## OVA2, Isoleucine--tRNA ligase, chloroplastic/mitochondrial, Arabidopsis thaliana [Q8RXK8]

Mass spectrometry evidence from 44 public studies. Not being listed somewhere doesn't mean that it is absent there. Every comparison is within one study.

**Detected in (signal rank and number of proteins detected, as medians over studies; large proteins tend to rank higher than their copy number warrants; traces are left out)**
leaf epidermis | #1200 of 3700 (1 study)
rosette | #1100 of 3100 (4 studies, 500 to 1700)
whole plant | #1400 of 4600 (5 studies, 930 to 4000)
leaf | #1100 of 2900 (8 studies, middle half 1100 to 1600)
seedling | #1500 of 4300 (13 studies, middle half 1100 to 1700)
leaf epidermis (Arabidopsis thaliana with Fusarium graminearum) | #1500 of 3600 (1 study)
shoot | #1800 of 4400 (5 studies, 1000 to 3400)
cultured cells | #2500 of 5100 (2 studies, 2000 to 3000)
cell suspension culture | #2600 of 4800 (1 study)
root | #3100 of 6600 (3 studies, 2300 to 3400)
seed | #4400 of 7800 (1 study)

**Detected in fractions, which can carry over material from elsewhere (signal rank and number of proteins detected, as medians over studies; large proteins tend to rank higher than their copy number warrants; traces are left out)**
chloroplasts | #560 of 3700 (1 study)
shoot, thylakoids | #490 of 2600 (1 study)
cotyledon, soluble fraction | #510 of 1800 (1 study)

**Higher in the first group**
24 h white light vs 0 h (etiolated) — whole seedlings of Arabidopsis thaliana Col-0 grown 3 days in the dark — 2.1x (n=3)
48 h white light vs 0 h (etiolated) — whole seedlings of Arabidopsis thaliana Col-0 grown 3 days in the dark — 2.3x (n=3)
72 h white light vs 0 h (etiolated) — whole seedlings of Arabidopsis thaliana Col-0 grown 3 days in the dark — 2.6x (n=3)
96 h white light vs 0 h (etiolated) — whole seedlings of Arabidopsis thaliana Col-0 grown 3 days in the dark — 2.8x (n=3)

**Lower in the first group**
lincomycin vs untreated, in Col-0 — 6-day-old Arabidopsis thaliana Col-0 seedlings — 2x (n=3)
nitrogen starvation vs control with nitrogen — Arabidopsis thaliana Col-0 plants — 1.8x (n=4)
nitrogen starvation vs control with nitrogen, in atg5 knockout — Arabidopsis thaliana plants — 2.5x (n=4)
nitrogen starvation vs control with nitrogen, in atg7 knockout — Arabidopsis thaliana plants — 3.1x (n=4)
nitrogen starvation vs control with nitrogen, in atg8 nine-gene mutant — Arabidopsis thaliana plants — 2.5x (n=4)

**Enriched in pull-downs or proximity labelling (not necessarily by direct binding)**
mtIF3-HA pull-down vs wild-type control pull-down — anti-HA pull-downs from mitochondria purified from Arabidopsis thaliana — quantified only in mtIF3-HA (n=2)